Rattus norvegicus Stxbp2, Syntaxin-binding protein 2 [Q62753]

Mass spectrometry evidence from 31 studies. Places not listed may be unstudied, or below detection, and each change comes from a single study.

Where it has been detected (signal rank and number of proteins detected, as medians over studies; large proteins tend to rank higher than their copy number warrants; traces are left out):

- muscle [rank 440 of 1400 (1 study)]
- NR8383 macrophages [rank 480 of 1300 (1 study)]
- urine [rank 600 of 1900 (1 study)]
- NR8383 cells [rank 860 of 3700 (2 studies, 490 to 1200)]
- kidney tubules [rank 1300 of 5900 (1 study)]
- glomerulus [rank 1400 of 6200 (1 study)]
- heart primordium [rank 1500 of 7200 (1 study)]
- kidney [rank 1300 of 5100 (5 studies, 960 to 2000)]
- thymus [rank 1200 of 3800 (1 study)]
- INS-1 832/13 cells [rank 1200 of 3200 (1 study)]
- primitive heart tube [rank 2100 of 7100 (1 study)]
- spleen [rank 1300 of 2600 (1 study)]
- INS-1E cells [rank 2100 of 6300 (2 studies, 1700 to 2400)]
- INS-1 cells [rank 1900 of 5000 (1 study)]
- neurointermediate lobe of pituitary [rank 2500 of 7400 (2 studies)]
- lung [rank 2200 of 5100 (3 studies, 1500 to 2400)]
- prostate [rank 1900 of 3900 (1 study)]
- spermatids [rank 2200 of 4200 (1 study)]
- spermatocytes [rank 2300 of 4300 (1 study)]
- Sertoli cells [rank 2600 of 4400 (1 study)]
- cultured neuronal cells [rank 3200 of 6300 (1 study)]
- PC12 cells [rank 2400 of 3600 (3 studies, 950 to 2500)]
- hippocampus [rank 3900 of 8900 (2 studies, 3100 to 4700)]
- liver [rank 2900 of 4600 (3 studies, 2300 to 3000)]
- testis [rank 2800 of 4200 (2 studies, 2000 to 3700)]
- bone marrow mesenchymal stromal cells [rank 4600 of 7300 (1 study)]

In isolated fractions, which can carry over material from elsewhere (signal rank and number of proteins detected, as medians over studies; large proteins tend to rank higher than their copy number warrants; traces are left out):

- INS-1E cells, cytoplasm [rank 1500 of 6800 (1 study)]

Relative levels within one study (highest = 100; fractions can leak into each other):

- kidney 100, lung 68, skeletal muscle 43, testis 35
- microvascular fragment spheroids 100, angiotumoroids 58, tumor cell spheroids 30
- fractions of INS-1E cells: cytoplasm 100, whole 47, nucleus 11, membranes 10

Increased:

- angiotumoroids of primary rat breast tumor cells co-cultured with adipose-derived microvascular fragments in low-attachment culture vs spheroids of primary rat breast tumor cells grown in low-attachment culture | angiotumoroid (tumor cells plus microvascular fragments) vs tumor cell spheroid | 2-fold (n=4)

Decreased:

- angiotumoroids of primary rat breast tumor cells co-cultured with adipose-derived microvascular fragments in low-attachment culture vs spheroids of rat adipose-derived microvascular fragments grown in low-attachment culture | angiotumoroid (tumor cells plus microvascular fragments) vs microvascular fragment spheroid | 1.7-fold (n=4)
- rat PC12 cells (total cell lysate) | ATG5 knockout vs wild type | 1.7-fold (n=3)

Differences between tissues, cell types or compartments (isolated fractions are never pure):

- femoral bone tissue of rats | defect callus with scaffold vs contralateral bone, diabetic rats, 21 days | 1.7-fold lower (n=4)
- Rattus norvegicus INS-1E cells | cytoplasm vs total lysate | 1.6-fold higher (n=3)
- Rattus norvegicus INS-1E cells | membrane fraction vs total lysate | 5.5-fold lower (n=3)
- Rattus norvegicus INS-1E cells | nucleus vs total lysate | 4-fold lower (n=3)
- Rattus norvegicus | kidney vs lung | 2.3-fold higher (n=8, technical repeats)
- Rattus norvegicus | lung vs kidney | 1.6-fold lower (n=4)
- Rattus norvegicus | skeletal muscle vs liver, both fresh frozen | 14-fold higher (n=4)
- Rattus norvegicus | leg muscle vs kidney | 2.1-fold lower (n=4)
- Rattus norvegicus | testis vs kidney | 2.7-fold lower (n=4)